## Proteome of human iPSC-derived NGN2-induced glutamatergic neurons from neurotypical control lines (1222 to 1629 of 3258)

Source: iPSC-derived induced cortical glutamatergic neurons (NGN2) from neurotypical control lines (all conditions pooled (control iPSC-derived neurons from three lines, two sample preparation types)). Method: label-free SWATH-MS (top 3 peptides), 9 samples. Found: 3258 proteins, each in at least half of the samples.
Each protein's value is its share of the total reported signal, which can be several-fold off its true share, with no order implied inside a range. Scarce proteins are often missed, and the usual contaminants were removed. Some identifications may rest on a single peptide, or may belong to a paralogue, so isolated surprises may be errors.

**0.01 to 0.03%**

| gene | description |
| --- | --- |
| AARSD1 | Alanyl-tRNA editing protein Aarsd1 |
| ABI2 | Abl interactor 2 |
| ACACA | Acetyl-CoA carboxylase 1 |
| ACSS2 | Acetyl-coenzyme A synthetase, cytoplasmic |
| ACTL6A | Actin-like protein 6A |
| ACTL6B | Actin-like protein 6B |
| ACTN1 | Alpha-actinin-1 |
| ACYP1 | Acylphosphatase-1 |
| ADISSP | Adipose-secreted signaling protein |
| ADSL | Adenylosuccinate lyase |
| ADSS2 | Adenylosuccinate synthetase isozyme 2 |
| AGAP3 | Arf-GAP with GTPase, ANK repeat and PH domain-containing protein 3 |
| AGPS | Alkyldihydroxyacetonephosphate synthase, peroxisomal |
| AIMP2 | Aminoacyl tRNA synthase complex-interacting multifunctional protein 2 |
| AKR7A2 | Aflatoxin B1 aldehyde reductase member 2 |
| ALDH1B1 | Aldehyde dehydrogenase X, mitochondrial |
| ALDH5A1 | Succinate-semialdehyde dehydrogenase, mitochondrial |
| AMPD2 | AMP deaminase 2 |
| ANKFY1 | Rabankyrin-5 |
| ANXA6 | Annexin A6 |
| ANXA7 | Annexin A7 |
| AP3M1 | AP-3 complex subunit mu-1 |
| APEH | Acylamino-acid-releasing enzyme |
| APOO | MICOS complex subunit MIC26 |
| APRT | Adenine phosphoribosyltransferase |
| ARF6 | ADP-ribosylation factor 6 |
| ARHGEF7 | Rho guanine nucleotide exchange factor 7 |
| ARID1A | AT-rich interactive domain-containing protein 1A |
| ASNS | Asparagine synthetase [glutamine-hydrolyzing] |
| ATAD3A | ATPase family AAA domain-containing protein 3A |
| ATP5MK | ATP synthase F(0) complex subunit k, mitochondrial |
| BAG6 | Large proline-rich protein BAG6 |
| BCAS2 | Pre-mRNA-splicing factor SPF27 |
| BCLAF1 | Bcl-2-associated transcription factor 1 |
| BDH2 | Dehydrogenase/reductase SDR family member 6 |
| BIN1 | Myc box-dependent-interacting protein 1 |
| BOLA2 | BolA-like protein 2 |
| CAB39 | Calcium-binding protein 39 |
| CACNA2D2 | Voltage-dependent calcium channel subunit alpha-2/delta-2 |
| CAPN2 | Calpain-2 catalytic subunit |
| CAPNS1 | Calpain small subunit 1 |
| CBR1 | Carbonyl reductase [NADPH] 1 |
| CCAR1 | Cell division cycle and apoptosis regulator protein 1 |
| CD200 | OX-2 membrane glycoprotein |
| CD2BP2 | CD2 antigen cytoplasmic tail-binding protein 2 |
| CD47 | Leukocyte surface antigen CD47 |
| CD81 | CD81 antigen |
| CDC42BPB | Serine/threonine-protein kinase MRCK beta |
| CDC5L | Cell division cycle 5-like protein |
| CDK1 | Cyclin-dependent kinase 1 |
| CEBPZ | CCAAT/enhancer-binding protein zeta |
| CELF1 | CUGBP Elav-like family member 1 |
| CELF2 | CUGBP Elav-like family member 2 |
| CFAP20 | Cilia- and flagella-associated protein 20 |
| CHMP4B | Charged multivesicular body protein 4b |
| CHORDC1 | Cysteine and histidine-rich domain-containing protein 1 |
| CISD1 | CDGSH iron-sulfur domain-containing protein 1 |
| CLPX | ATP-dependent clpX-like chaperone, mitochondrial |
| CNOT1 | CCR4-NOT transcription complex subunit 1 |
| CNRIP1 | CB1 cannabinoid receptor-interacting protein 1 |
| CNTFR | Ciliary neurotrophic factor receptor subunit alpha |
| CNTN1 | Contactin-1 |
| CNTN2 | Contactin-2 |
| COLGALT1 | Procollagen galactosyltransferase 1 |
| COPG1 | Coatomer subunit gamma-1 |
| COPG2 | Coatomer subunit gamma-2 |
| COPS3 | COP9 signalosome complex subunit 3 |
| COPS5 | COP9 signalosome complex subunit 5 |
| COPZ1 | Coatomer subunit zeta-1 |
| CPNE1 | Copine-1 |
| CPNE3 | Copine-3 |
| CPVL | Probable serine carboxypeptidase CPVL |
| CSNK2A2 | Casein kinase II subunit alpha' |
| CTBP2 | C-terminal-binding protein 2 |
| CTNNA1 | Catenin alpha-1 |
| CTSC | Dipeptidyl peptidase 1 |
| CYP1B1 | Cytochrome P450 1B1 |
| CYRIB | CYFIP-related Rac1 interactor B |
| DCTN3 | Dynactin subunit 3 |
| DCTPP1 | dCTP pyrophosphatase 1 |
| DDT | D-dopachrome decarboxylase |
| DDX39A | ATP-dependent RNA helicase DDX39A |
| DDX47 | Probable ATP-dependent RNA helicase DDX47 |
| DIS3 | Exosome complex exonuclease RRP44 |
| DKC1 | H/ACA ribonucleoprotein complex subunit DKC1 |
| DNAJB1 | DnaJ homolog subfamily B member 1 |
| DNAJC11 | DnaJ homolog subfamily C member 11 |
| DNAJC9 | DnaJ homolog subfamily C member 9 |
| DNM2 | Dynamin-2 |
| DNMT3A | DNA (cytosine-5)-methyltransferase 3A |
| DTD1 | D-aminoacyl-tRNA deacylase 1 |
| DYNLL1 | Dynein light chain 1, cytoplasmic |
| DYNLL2 | Dynein light chain 2, cytoplasmic |
| DYNLRB1 | Dynein light chain roadblock-type 1 |
| ECI1 | Enoyl-CoA delta isomerase 1, mitochondrial |
| EDF1 | Endothelial differentiation-related factor 1 |
| EEA1 | Early endosome antigen 1 |
| EEF1E1 | Eukaryotic translation elongation factor 1 epsilon-1 |
| EIF2B5 | Translation initiation factor eIF2B subunit epsilon |
| EIF2S2 | Eukaryotic translation initiation factor 2 subunit 2 |
| EIF3G | Eukaryotic translation initiation factor 3 subunit G |
| EIF3I | Eukaryotic translation initiation factor 3 subunit I |
| EIF3J | Eukaryotic translation initiation factor 3 subunit J |
| EIF3K | Eukaryotic translation initiation factor 3 subunit K |
| EIF3M | Eukaryotic translation initiation factor 3 subunit M |
| EIF4B | Eukaryotic translation initiation factor 4B |
| EIF5B | Eukaryotic translation initiation factor 5B |
| ELAC2 | Zinc phosphodiesterase ELAC protein 2 |
| ELAVL4 | ELAV-like protein 4 |
| ELP1 | Elongator complex protein 1 |
| ENOPH1 | Enolase-phosphatase E1 |
| ENY2 | Transcription and mRNA export factor ENY2 |
| EPS15L1 | Epidermal growth factor receptor substrate 15-like 1 |
| ERO1A | ERO1-like protein alpha |
| ESYT1 | Extended synaptotagmin-1 |
| EXOC2 | Exocyst complex component 2 |
| EXOSC6 | Exosome complex component MTR3 |
| FADS2 | Acyl-CoA 6-desaturase |
| FAF2 | FAS-associated factor 2 |
| FAH | Fumarylacetoacetase |
| FARSA | Phenylalanine--tRNA ligase alpha subunit |
| FBL | rRNA 2'-O-methyltransferase fibrillarin |
| FGD4 | FYVE, RhoGEF and PH domain-containing protein 4 |
| FLII | Protein flightless-1 homolog |
| FLNA | Filamin-A |
| FLNB | Filamin-B |
| FLOT1 | Flotillin-1 |
| FLOT2 | Flotillin-2 |
| FNBP1L | Formin-binding protein 1-like |
| FTO | Alpha-ketoglutarate-dependent dioxygenase FTO |
| FTSJ3 | pre-rRNA 2'-O-ribose RNA methyltransferase FTSJ3 |
| FUBP3 | Far upstream element-binding protein 3 |
| FXR1 | RNA-binding protein FXR1 |
| FYN | Tyrosine-protein kinase Fyn |
| GABARAPL2 | Gamma-aminobutyric acid receptor-associated protein-like 2 |
| GCN1 | Stalled ribosome sensor GCN1 |
| GFAP | Glial fibrillary acidic protein |
| GFM1 | Elongation factor G, mitochondrial |
| GIT1 | ARF GTPase-activating protein GIT1 |
| GLRX5 | Glutaredoxin-related protein 5, mitochondrial |
| GMFB | Glia maturation factor beta |
| GNA11 | Guanine nucleotide-binding protein subunit alpha-11 |
| GNA13 | Guanine nucleotide-binding protein subunit alpha-13 |
| GNL1 | Guanine nucleotide-binding protein-like 1 |
| GNPDA1 | Glucosamine-6-phosphate deaminase 1 |
| GPHN | Gephyrin |
| GPRIN1 | G protein-regulated inducer of neurite outgrowth 1 |
| GPSM1 | G-protein-signaling modulator 1 |
| GSK3A | Glycogen synthase kinase-3 alpha |
| GTF3C1 | General transcription factor 3C polypeptide 1 |
| H2AC21 | Histone H2A type 2-B |
| H4C7 | Histone H4-like protein type G |
| HCFC1 | Host cell factor 1 |
| HDGFL2 | Hepatoma-derived growth factor-related protein 2 |
| HDLBP | Vigilin |
| HIBCH | 3-hydroxyisobutyryl-CoA hydrolase, mitochondrial |
| HINT2 | Adenosine 5'-monophosphoramidase HINT2 |
| HIP1 | Huntingtin-interacting protein 1 |
| HNRNPLL | Heterogeneous nuclear ribonucleoprotein L-like |
| HPCA | Neuron-specific calcium-binding protein hippocalcin |
| HSBP1 | Heat shock factor-binding protein 1 |
| HSPA13 | Heat shock 70 kDa protein 13 |
| HSPA4L | Heat shock 70 kDa protein 4L |
| HSPB1 | Heat shock protein beta-1 |
| IARS2 | Isoleucine--tRNA ligase, mitochondrial |
| IDE | Insulin-degrading enzyme |
| IGSF3 | Immunoglobulin superfamily member 3 |
| IK | Protein Red |
| IPO9 | Importin-9 |
| ISG20L2 | Interferon-stimulated 20 kDa exonuclease-like 2 |
| ISOC1 | Isochorismatase domain-containing protein 1 |
| ITPA | Inosine triphosphate pyrophosphatase |
| JPT2 | Jupiter microtubule associated homolog 2 |
| JUP | Junction plakoglobin |
| KCTD12 | BTB/POZ domain-containing protein KCTD12 |
| KHDRBS3 | KH domain-containing, RNA-binding, signal transduction-associated protein 3 |
| KIF21A | Kinesin-like protein KIF21A |
| KIF21B | Kinesin-like protein KIF21B |
| KIF3A | Kinesin-like protein KIF3A |
| KLC2 | Kinesin light chain 2 |
| KPNA2 | Importin subunit alpha-1 |
| KPNA3 | Importin subunit alpha-4 |
| KTN1 | Kinectin |
| LAMB1 | Laminin subunit beta-1 |
| LAMC1 | Laminin subunit gamma-1 |
| LAMTOR1 | Ragulator complex protein LAMTOR1 |
| LAMTOR2 | Ragulator complex protein LAMTOR2 |
| LAP3 | Cytosol aminopeptidase |
| LCMT1 | Leucine carboxyl methyltransferase 1 |
| LGALS1 | Galectin-1 |
| LIN7A | Protein lin-7 homolog A |
| LIN7C | Protein lin-7 homolog C |
| LRRC57 | Leucine-rich repeat-containing protein 57 |
| LSAMP | Limbic system-associated membrane protein |
| LSM12 | Protein LSM12 |
| LSM4 | U6 snRNA-associated Sm-like protein LSm4 |
| LTA4H | Leukotriene A-4 hydrolase |
| LUC7L3 | Luc7-like protein 3 |
| MAOA | Amine oxidase [flavin-containing] A |
| MAP2K6 | Dual specificity mitogen-activated protein kinase kinase 6 |
| MAPK1 | Mitogen-activated protein kinase 1 |
| MAT2B | Methionine adenosyltransferase 2 subunit beta |
| MCM4 | DNA replication licensing factor MCM4 |
| MICAL1 | [F-actin]-monooxygenase MICAL1 |
| MOB4 | MOB-like protein phocein |
| MRPL12 | Large ribosomal subunit protein bL12m |
| MRPS22 | Small ribosomal subunit protein mS22 |
| MRTO4 | mRNA turnover protein 4 homolog |
| MSI1 | RNA-binding protein Musashi homolog 1 |
| MT-ATP6 | ATP synthase F(0) complex subunit a |
| MTR | Methionine synthase |
| MTREX | Exosome RNA helicase MTR4 |
| MTX2 | Metaxin-2 |
| MYDGF | Myeloid-derived growth factor |
| MYO1B | Unconventional myosin-Ib |
| NAA15 | N-alpha-acetyltransferase 15, NatA auxiliary subunit |
| NAA50 | N-alpha-acetyltransferase 50 |
| NAXE | NAD(P)H-hydrate epimerase |
| NCALD | Neurocalcin-delta |
| NCAM2 | Neural cell adhesion molecule 2 |
| NCBP1 | Nuclear cap-binding protein subunit 1 |
| NCOA5 | Nuclear receptor coactivator 5 |
| NDUFAB1 | Acyl carrier protein, mitochondrial |
| NDUFB1 | NADH dehydrogenase [ubiquinone] 1 beta subcomplex subunit 1 |
| NDUFS7 | NADH dehydrogenase [ubiquinone] iron-sulfur protein 7, mitochondrial |
| NIT2 | Omega-amidase NIT2 |
| NME2 | Nucleoside diphosphate kinase B |
| NOLC1 | Nucleolar and coiled-body phosphoprotein 1 |
| NPC2 | NPC intracellular cholesterol transporter 2 |
| NPTN | Neuroplastin |
| NQO1 | NAD(P)H dehydrogenase [quinone] 1 |
| NRAS | GTPase NRas |
| NRBP1 | Nuclear receptor-binding protein |
| NRCAM | Neuronal cell adhesion molecule |
| NRDC | Nardilysin |
| NSUN2 | RNA cytosine C(5)-methyltransferase NSUN2 |
| NT5C2 | Cytosolic purine 5'-nucleotidase |
| NUDT5 | ADP-sugar pyrophosphatase |
| NUP205 | Nuclear pore complex protein Nup205 |
| NUP98 | Nuclear pore complex protein Nup98-Nup96 |
| NXN | Nucleoredoxin |
| OAT | Ornithine aminotransferase, mitochondrial |
| OSBPL8 | Oxysterol-binding protein-related protein 8 |
| PACSIN2 | Protein kinase C and casein kinase substrate in neurons protein 2 |
| PAF1 | RNA polymerase II-associated factor 1 homolog |
| PAK1 | Serine/threonine-protein kinase PAK 1 |
| PALLD | Palladin |
| PCBP4 | Poly(rC)-binding protein 4 |
| PCSK1N | ProSAAS |
| PDCD10 | Programmed cell death protein 10 |
| PDCD6 | Programmed cell death protein 6 |
| PDE6D | Retinal rod rhodopsin-sensitive cGMP 3',5'-cyclic phosphodiesterase subunit delta |
| PEA15 | Astrocytic phosphoprotein PEA-15 |
| PEF1 | Peflin |
| PEG10 | Retrotransposon-derived protein PEG10 |
| PFKP | ATP-dependent 6-phosphofructokinase, platelet type |
| PGP | Glycerol-3-phosphate phosphatase |
| PHYHIPL | Phytanoyl-CoA hydroxylase-interacting protein-like |
| PITPNA | Phosphatidylinositol transfer protein alpha isoform |
| PLOD3 | Multifunctional procollagen lysine hydroxylase and glycosyltransferase LH3 |
| PLPBP | Pyridoxal phosphate homeostasis protein |
| PMPCA | Mitochondrial-processing peptidase subunit alpha |
| PNP | Purine nucleoside phosphorylase |
| POLR2B | DNA-directed RNA polymerase II subunit RPB2 |
| POLR2E | DNA-directed RNA polymerases I, II, and III subunit RPABC1 |
| PPAT | Amidophosphoribosyltransferase |
| PPID | Peptidyl-prolyl cis-trans isomerase D |
| PPM1A | Protein phosphatase 1A |
| PPP1R9B | Neurabin-2 |
| PPP2CA | Serine/threonine-protein phosphatase 2A catalytic subunit alpha isoform |
| PPP2R5E | Serine/threonine-protein phosphatase 2A 56 kDa regulatory subunit epsilon isoform |
| PPP4C | Serine/threonine-protein phosphatase 4 catalytic subunit |
| PPP5C | Serine/threonine-protein phosphatase 5 |
| PRKACA | cAMP-dependent protein kinase catalytic subunit alpha |
| PRPF3 | U4/U6 small nuclear ribonucleoprotein Prp3 |
| PRPF31 | U4/U6 small nuclear ribonucleoprotein Prp31 |
| PRPF38A | Pre-mRNA-splicing factor 38A |
| PRR36 | Proline-rich protein 36 |
| PSAT1 | Phosphoserine aminotransferase |
| PSMD5 | 26S proteasome non-ATPase regulatory subunit 5 |
| PSMD9 | 26S proteasome non-ATPase regulatory subunit 9 |
| PSME3 | Proteasome activator complex subunit 3 |
| PSMF1 | Proteasome inhibitor PI31 subunit |
| PTPN11 | Tyrosine-protein phosphatase non-receptor type 11 |
| PUDP | Pseudouridine-5'-phosphatase |
| RAB2B | Ras-related protein Rab-2B |
| RAC3 | Ras-related C3 botulinum toxin substrate 3 |
| RAD21 | Double-strand-break repair protein rad21 homolog |
| RAE1 | mRNA export factor RAE1 |
| RANBP3 | Ran-binding protein 3 |
| RCC1 | Regulator of chromosome condensation |
| RCN1 | Reticulocalbin-1 |
| RDH11 | Retinol dehydrogenase 11 |
| REEP5 | Receptor expression-enhancing protein 5 |
| RFC2 | Replication factor C subunit 2 |
| RFC4 | Replication factor C subunit 4 |
| RHEB | GTP-binding protein Rheb |
| RNPEP | Aminopeptidase B |
| RPA2 | Replication protein A 32 kDa subunit |
| RPRD1B | Regulation of nuclear pre-mRNA domain-containing protein 1B |
| RPS15 | Small ribosomal subunit protein uS19 |
| RPS26 | Small ribosomal subunit protein eS26 |
| RPS27 | Small ribosomal subunit protein eS27 |
| RPS29 | Small ribosomal subunit protein uS14 |
| RRM1 | Ribonucleoside-diphosphate reductase large subunit |
| RSU1 | Ras suppressor protein 1 |
| RTCA | RNA 3'-terminal phosphate cyclase |
| RTF1 | RNA polymerase-associated protein RTF1 homolog |
| S100A13 | Protein S100-A13 |
| SAFB | Scaffold attachment factor B1 |
| SAFB2 | Scaffold attachment factor B2 |
| SBDS | Ribosome maturation protein SBDS |
| SDHA | Succinate dehydrogenase [ubiquinone] flavoprotein subunit, mitochondrial |
| SEC13 | Protein SEC13 homolog |
| SEC61A1 | Protein transport protein Sec61 subunit alpha isoform 1 |
| SEC61B | Protein transport protein Sec61 subunit beta |
| SEC62 | Translocation protein SEC62 |
| SEC63 | Translocation protein SEC63 homolog |
| SEL1L | Protein sel-1 homolog 1 |
| SELENOH | Selenoprotein H |
| SESTD1 | SEC14 domain and spectrin repeat-containing protein 1 |
| SF3B6 | Splicing factor 3B subunit 6 |
| SH3GLB1 | Endophilin-B1 |
| SMARCC1 | SWI/SNF complex subunit SMARCC1 |
| SMARCC2 | SWI/SNF complex subunit SMARCC2 |
| SMARCD1 | SWI/SNF-related matrix-associated actin-dependent regulator of chromatin subfamily D member 1 |
| SMC2 | Structural maintenance of chromosomes protein 2 |
| SMPD3 | Sphingomyelin phosphodiesterase 3 |
| SMS | Spermine synthase |
| SMU1 | WD40 repeat-containing protein SMU1 |
| SNRPC | U1 small nuclear ribonucleoprotein C |
| SNX2 | Sorting nexin-2 |
| SNX3 | Sorting nexin-3 |
| SNX6 | Sorting nexin-6 |
| SPCS2 | Signal peptidase complex subunit 2 |
| SPCS3 | Signal peptidase complex subunit 3 |
| SRC | Proto-oncogene tyrosine-protein kinase Src |
| SRP54 | Signal recognition particle subunit SRP54 |
| SRP68 | Signal recognition particle subunit SRP68 |
| SRRM1 | Serine/arginine repetitive matrix protein 1 |
| SRRM2 | Serine/arginine repetitive matrix protein 2 |
| SRSF10 | Serine/arginine-rich splicing factor 10 |
| SRSF2 | Serine/arginine-rich splicing factor 2 |
| SRSF5 | Serine/arginine-rich splicing factor 5 |
| SRSF6 | Serine/arginine-rich splicing factor 6 |
| SSR1 | Translocon-associated protein subunit alpha |
| STAU1 | Double-stranded RNA-binding protein Staufen homolog 1 |
| STOML2 | Stomatin-like protein 2, mitochondrial |
| STRBP | Spermatid perinuclear RNA-binding protein |
| STT3B | Dolichyl-diphosphooligosaccharide--protein glycosyltransferase subunit STT3B |
| SUGP1 | SURP and G-patch domain-containing protein 1 |
| SUGT1 | Protein SGT1 homolog |
| SV2A | Synaptic vesicle glycoprotein 2A |
| TBC1D24 | TBC1 domain family member 24 |
| TBCC | Tubulin-specific chaperone C |
| TBCD | Tubulin-specific chaperone D |
| TECR | Very-long-chain enoyl-CoA reductase |
| TES | Testin |
| TIAL1 | Nucleolysin TIAR |
| TIMM13 | Mitochondrial import inner membrane translocase subunit Tim13 |
| TIMM44 | Mitochondrial import inner membrane translocase subunit TIM44 |
| TJP1 | Tight junction protein 1 |
| TLN1 | Talin-1 |
| TM9SF2 | Transmembrane 9 superfamily member 2 |
| TMED7 | Transmembrane emp24 domain-containing protein 7 |
| TMED9 | Transmembrane emp24 domain-containing protein 9 |
| TMOD3 | Tropomodulin-3 |
| TMX1 | Thioredoxin-related transmembrane protein 1 |
| TMX4 | Thioredoxin-related transmembrane protein 4 |
| TOLLIP | Toll-interacting protein |
| TOMM22 | Mitochondrial import receptor subunit TOM22 homolog |
| TP53I11 | Tumor protein p53-inducible protein 11 |
| TPM1 | Tropomyosin alpha-1 chain |
| TPP2 | Tripeptidyl-peptidase 2 |
| TRAPPC3 | Trafficking protein particle complex subunit 3 |
| TRIM3 | Tripartite motif-containing protein 3 |
| TRIO | Triple functional domain protein |
| TSFM | Elongation factor Ts, mitochondrial |
| TSG101 | Tumor susceptibility gene 101 protein |
| TSNAX | Translin-associated protein X |
| TXNDC5 | Thioredoxin domain-containing protein 5 |
| U2SURP | U2 snRNP-associated SURP motif-containing protein |
| UBA3 | NEDD8-activating enzyme E1 catalytic subunit |
| UBA6 | Ubiquitin-like modifier-activating enzyme 6 |
| UBE2O | (E3-independent) E2 ubiquitin-conjugating enzyme |
| UBE3A | Ubiquitin-protein ligase E3A |
| UBFD1 | Ubiquitin domain-containing protein UBFD1 |
| UBLCP1 | Ubiquitin-like domain-containing CTD phosphatase 1 |
| UBR4 | E3 ubiquitin-protein ligase UBR4 |
| UFD1 | Ubiquitin recognition factor in ER-associated degradation protein 1 |
| UFL1 | E3 UFM1-protein ligase 1 |
| UQCRH | Cytochrome b-c1 complex subunit 6, mitochondrial |
| USP10 | Ubiquitin carboxyl-terminal hydrolase 10 |
| USP9X | Ubiquitin carboxyl-terminal hydrolase 9X |
| VANGL2 | Vang-like protein 2 |
| VMA21 | Vacuolar ATPase assembly integral membrane protein VMA21 |
| VPS4A | Vacuolar protein sorting-associated protein 4A |
| WBP11 | WW domain-binding protein 11 |
| WDR18 | WD repeat-containing protein 18 |
| WDR47 | WD repeat-containing protein 47 |
| WDR77 | Methylosome protein WDR77 |
| XPO5 | Exportin-5 |
| XPO7 | Exportin-7 |
| XPOT | Exportin-T |
| XRN2 | 5'-3' exoribonuclease 2 |
| YKT6 | Synaptobrevin homolog YKT6 |
| ZNF428 | Zinc finger protein 428 |
| ZRANB2 | Zinc finger Ran-binding domain-containing protein 2 |